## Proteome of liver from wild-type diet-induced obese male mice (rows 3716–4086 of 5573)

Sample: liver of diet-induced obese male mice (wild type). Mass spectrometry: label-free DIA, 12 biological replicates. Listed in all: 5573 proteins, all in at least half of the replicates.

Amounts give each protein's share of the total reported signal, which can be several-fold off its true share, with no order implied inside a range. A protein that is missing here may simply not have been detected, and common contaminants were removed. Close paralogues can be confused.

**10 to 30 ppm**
gene name	accession
Aak1	Q3UHJ0
Aamdc	Q8R0P4
Abcc9	P70170
Abhd3	Q91ZH7
Ablim2	E9Q4K0
Acmsd	Q8R519
Acyp2	P56375
Ago2	Q8CJG0
Agt	P11859
Ak1	Q9R0Y5
Akap13	E9Q394
Alg14	Q9D081
Alkbh7	Q9D6Z0
Anapc2	Q8BZQ7
Ankhd1	E9PUR0
Anxa1	P10107
Aqr	Q8CFQ3
Arglu1	Q3UL36
Arhgap29	Q8CGF1
Arl6ip4	Q9JM93
Armh3	Q6PD19
Arpin	Q9D0A3
Asap1	Q9QWY8
Atg16l1	Q8C0J2
Atpaf2	Q91YY4
Atrx	Q61687
Aup1	P70295
Azi2	Q9QYP6
B4galnt1	Q09200
Bcap29	Q61334
Bco2	Q99NF1
Bloc1s5	Q8R015
C1ra	Q8CG16
C8b	Q8BH35
Camsap3	Q80VC9
Casc3	Q8K3W3
Ccnl1	Q52KE7
Cd151	O35566
Cdc42ep2	Q8JZX9
Cdh13	Q9WTR5
Cdkn1b	P46414
Cdkn2aip	Q8BI72
Cebpzos	Q8BTE5
Cemip2	Q5FWI3
Cept1	Q8BGS7
Cfp	P11680
Cgnl1	Q6AW69
Chchd6	Q91VN4
Chka	O54804
Chmp1a	Q921W0
Chst13	D3Z6E3
Chuk	Q60680
Clasp2	Q8BRT1
Clcn4	Q61418
Cldn3	Q9Z0G9
Clip2	Q9Z0H8
Cmc1	Q9CPZ8
Cpd	O89001
Cpsf2	O35218
Cpsf7	Q8BTV2
Crbn	Q8C7D2
Crybg3	A0A338P6N4
Ctbp1	O88712
Ctnnbl1	Q9CWL8
Ctps1	P70698
Dcaf1	Q80TR8
Ddx51	Q6P9R1
Dgkz	A2AHJ7
Dlgap4	B1AZP2
Dnajb1	Q9QYJ3
Dnajb6	O54946
Dpep1	P31428
Dsc2	P55292
Dusp12	Q9D0T2
Dut	Q9CQ43
Dync1li2	Q6PDL0
Dynll2	Q9D0M5
Edc3	Q8K2D3
Edc4	Q3UJB9
Eepd1	Q3TGW2
Eif2b3	B1AUN2
Eif2b4	Q61749
Elmo3	Q8BYZ7
Elp3	Q9CZX0
Epb41l1	A2AUK5
Epb41l4b	A2ALK6
Epm2a	Q9WUA5
Erlec1	Q8VEH8
Etfrf1	Q91V16
Evi5	P97366
Evi5l	H3BKQ3
Exoc6b	A6H5Z3
Exosc5	Q9CRA8
Fabp4	P04117
Fam32a	Q9CR80
Fam91a1	Q3UVG3
Fat1	A0A087WRT4
Fhip2a	Q8CDM8
Fn3krp	Q8K274
Fnbp1	Q80TY0
Fnbp1l	Q8K012
Frrs1	A0A0G2JFP4
Fyco1	Q8VDC1
Ganc	Q8BVW0
Gbp2	Q9Z0E6
Ggct	Q9D7X8
Git1	Q68FF6
Gnl1	P36916
Gnpda1	O88958
Golga4	Q91VW5
Gpat3	Q8C0N2
Gpat4	Q8K2C8
Gpatch8	A2A6A1
Gpcpd1	Q8C0L9
Gripap1	Q8VD04
Gtf2e1	Q9D0D5
Gtf2f2	Q8R0A0
Gtf3c3	Q3TMP1
H2-Ab1	P06343
Hdac11	Q91WA3
Hdac2	P70288
Heatr1	G3X9B1
Heatr5a	Q5PRF0
Hectd1	Q69ZR2
Hmga1	P17095
Hnf1a	P22361
Hnrnph2	P70333
Hook1	Q8BIL5
Icam1	P13597
Igfals	P70389
Igkv1-135	A0A0B4J1H7
Igtp	Q9DCE9
Ino80	Q6ZPV2
Inpp1	P49442
Inpp5f	Q8CDA1
Ipmk	Q7TT16
Itgb3	O54890
Jak1	P52332
Jpt2	Q6PGH2
Kank1	E9Q238
Kidins220	A0A1Y7VME9
Kif3b	Q61771
Lamb1	P02469
Lamb2	Q61292
Lancl2	Q9JJK2
Lars2	Q8VDC0
Ldhb	P16125
Lemd2	Q6DVA0
Lias	Q99M04
Lsm6	P62313
Lsp1	P19973
Ltf	P08071
Luzp1	Q8R4U7
Lyar	Q08288
M6pr	P24668
Map2k7	Q8CE90
Marcksl1	P28667
Mark2	Q05512
Mbd3	Q9Z2D8
Mcm3ap	Q9WUU9
Me2	Q99KE1
Med1	Q925J9
Med28	Q920D3
Mertk	Q60805
Mettl15	Q9DCL4
Mettl27	Q8BGM4
MGI:1916405	Q8C5K5
MGI:2140680	Q80WR5
Mgmt	P26187
Mif4gd	Q3UBZ5
Mkrn1	Q9QXP6
Mkrn2	Q9ERV1
Mlkl	Q9D2Y4
Mlst8	Q9DCJ1
Mrpl42	Q9CPV3
Mrpl43	Q5RL20
Mrpl55	Q9CZ83
Mta2	Q9R190
Mtrex	Q9CZU3
Mtss1	Q8R1S4
Myh11	A0A2R8VHF9
Myo1e	E9Q634
Nanp	Q9CPT3
Nasp	Q99MD9
Nck1	Q99M51
Ndst1	Q3UHN9
Ndufaf7	Q9CWG8
Necap2	Q9D1J1
Nefl	P08551
Nek9	Q8K1R7
Nelfb	Q8C4Y3
Neo1	E9QK04
Nfxl1	E9Q8I7
Nhp2	Q9CRB2
Niban2	Q8R1F1
Nisch	Q80TM9
Noc2l	J3QK52
Nol6	Q8R5K4
Notch2	O35516
Nt5c2	Q3V1L4
Ntmt1	Q8R2U4
Nudcd1	Q6PIP5
Nudt13	Q8JZU0
Nudt2	P56380
Nup133	Q8R0G9
Nup93	Q8BJ71
Nvl	Q9DBY8
Nxf1	Q99JX7
Oard1	Q8R5F3
Oga	Q9EQQ9
Paf1	Q8K2T8
Pakap	F7AA26
Pank4	Q80YV4
Paox	Q8C0L6
Papss1	Q60967
Parl	Q5XJY4
Pdcd10	Q8VE70
Pdcd11	Q6NS46
Pds5a	Q6A026
Pelo	Q80X73
Pes1	Q9EQ61
Pfdn2	O70591
Pfkp	Q9WUA3
Phykpl	Q8R1K4
Pik3c3	Q6PF93
Pja1	O55176
Plcb3	P51432
Plcg1	Q62077
Plod3	Q9R0E1
Plxnb1	Q8CJH3
Plxnd1	Q3UH93
Pnkd	Q69ZP3
Poglut1	Q8BYB9
Polr2a	P08775
Polr2i	P60898
Ppat	Q8CIH9
Ppef2	O35385
Ppfibp2	O35711
Ppil1	Q9D0W5
Ppp1r9b	Q6R891
Prcc	Q9EQC8
Prg2	Q61878
Prkag2	Q91WG5
Prkci	Q62074
Prpsap2	Q8R574
Prrc2b	F8WHT3
Psme3ip1	Q91WE2
Ptpn1	P35821
Ptpn12	P35831
Ptprk	P35822
Ptrhd1	D3Z4S3
Pus10	Q9D3U0
Pvalb	P32848
Pvr	Q8K094
Qpctl	Q8BH73
Rab31	Q921E2
Rabep1	O35551
Rabgap1	A2AWA9
Ralgapa2	A3KGS3
Rap2b	P61226
Rasgrp2	Q9QUG9
Rbm17	Q8JZX4
Rbm3	O89086
Rbm6	S4R1W5
Rbm7	Q9CQT2
Rbms1	Q91W59
Rbx1	P62878
Rcn3	Q8BH97
Rgl3	Q3UYI5
Rimoc1	Q8BR90
Rint1	Q8BZ36
Rnd3	P61588
Rnf10	Q3UIW5
Rnmt	Q9D0L8
Rpap3	Q9D706
Rptor	Q8K4Q0
Rras2	P62071
Rtp3	Q5QGU6
Sae1	Q9R1T2
Sap130	Q8BIH0
Sap18	O55128
Sars2	Q9JJL8
Sart1	Q9Z315
Scaf4	Q7TSH6
Scfd2	Q8BTY8
Sdr42e1	Q9D665
Sf3b6	P59708
Sgpp1	Q9JI99
Skic2	Q6NZR5
Slain2	Q8CI08
Slc12a4	Q9JIS8
Slc1a2	P43006
Slc25a17	O70579
Slc25a44	Q8BGF9
Slc44a1	Q6X893
Smad1	P70340
Smarcb1	Q9Z0H3
Smim12	Q78RX3
Smoc1	Q8BLY1
Smyd3	Q9CWR2
Sowahc	Q8C0J6
Sparcl1	P70663
Sptb	Q3UGX2
Srpk1	O70551
Srxn1	Q9D975
Ssh3	Q8K330
Stab1	Q8R4Y4
Stag2	O35638
Stra6l	Q9DBN1
Strn3	Q9ERG2
Sumf1	Q8R0F3
Supt16h	Q920B9
Supt6h	Q62383
Syne1	Q6ZWR6
Synj1	E9Q7S0
Tap1	P21958
Tbc1d15	Q9CXF4
Tbc1d2b	Q3U0J8
Tbc1d4	Q8BYJ6
Tcea1	P10711
Tefm	Q5SSK3
Thbs1	P35441
Thy1	P01831
Tigar	Q8BZA9
Tk2	Q9R088
Tm9sf1	Q9DBU0
Tmcc1	Q69ZZ6
Tmprss6	Q9DBI0
Tnpo2	Q99LG2
Tnpo3	Q6P2B1
Tnrc6b	Q8BKI2
Top1	Q04750
Tp53inp2	Q8CFU8
Tra2a	Q6PFR5
Trafd1	Q3UDK1
Trappc1	Q5NCF2
Trappc9	Q3U0M1
Trim14	Q8BVW3
Trim26	Q99PN3
Trmt1	Q3TX08
Trmt10a	A0A0R4J205
Trmt10c	Q3UFY8
Tubgcp2	Q921G8
Tut7	Q5BLK4
Ubac2	Q8R1K1
Ube2k	P61087
Ube4b	Q9ES00
Ubl5	Q9EPV8
Use1	Q9CQ56
Usp30	Q3UN04
Vps11	Q91W86
Vps33a	Q9D2N9
Vti1b	O88384
Wasf2	Q8BH43
Wdfy3	Q6VNB8
Wdr37	Q8CBE3
Wdr44	Q6NVE8
Wdtc1	Q80ZK9
Xiap	Q60989
Xpot	Q9CRT8
Yif1b	Q9CX30
Ythdf3	Q8BYK6
Zc3h11a	Q6NZF1
Zdhhc5	Q8VDZ4
Zfand2b	Q91X58
Zfand6	Q9DCH6
Zfx	P17012
Znf326	O88291
Znf598	Q80YR4
Znf787	Q8BIF9
Zng1	Q8VEH6